## UBA2 (SUMO-activating enzyme subunit 2) in Bos taurus [A4FV12]

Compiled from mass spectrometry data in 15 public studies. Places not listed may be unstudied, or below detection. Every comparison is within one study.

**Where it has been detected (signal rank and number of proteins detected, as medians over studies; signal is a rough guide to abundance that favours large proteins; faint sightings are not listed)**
  myoblasts | #420 of 4800 (1 study)
  testis | #490 of 4400 (1 study)
  anterior pituitary | #810 of 3800 (1 study)
  rumen epithelium | #800 of 3000 (1 study)
  arcuate nucleus | #980 of 4300 (1 study)
  blastocyst | #760 of 2300 (1 study)
  MDBK cells (Bos taurus with Caprine alphaherpesvirus 1) | #920 of 3100 (1 study)
  MDBK cells | #930 of 3100 (1 study)
  vitreous humor | #620 of 1200 (1 study)
  endometrial epithelial cells | #830 of 1700 (1 study)
  granulosa cells | #1400 of 4100 (1 study)
  kidney | #1800 of 5200 (1 study)
  submandibular gland | #1400 of 3100 (1 study)
  corpus luteum | #1000 of 1700 (1 study)
  cumulus cells | #1300 of 2100 (1 study)

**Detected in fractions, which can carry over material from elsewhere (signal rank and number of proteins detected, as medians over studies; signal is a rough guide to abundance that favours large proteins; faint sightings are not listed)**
  vitreous humor, extracellular vesicles | #180 of 970 (1 study)

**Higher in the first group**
  blastocyst vs 8-12 cell stage, in pools of 4 in vivo-developed embryos from Holstein donor cows: quantified only in blastocyst (n=4)

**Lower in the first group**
  conventional differentiation medium vs undifferentiated myoblasts in myoblast medium, in primary bovine myoblast lines derived from skeletal muscle and expanded in culture: 1.7x (n=2)